## TG 18:0_18:2_18:0

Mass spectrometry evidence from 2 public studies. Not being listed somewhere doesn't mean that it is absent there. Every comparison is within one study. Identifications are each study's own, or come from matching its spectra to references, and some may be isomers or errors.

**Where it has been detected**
  blood plasma (Homo sapiens) | 1 study
  lung (Mus musculus) | 1 study
  lung (Mus musculus with Mycobacterium tuberculosis) | 1 study

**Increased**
  Alport syndrome vs healthy control — blood plasma of adult human donors — 1.6× (n=20)
  diabetic kidney disease vs healthy control — blood plasma of adult human donors — 1.7× (n=15)

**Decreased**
  12 weeks after Mycobacterium tuberculosis infection vs uninfected — lung of adult female BALB/c mice — 1.5× (n=5)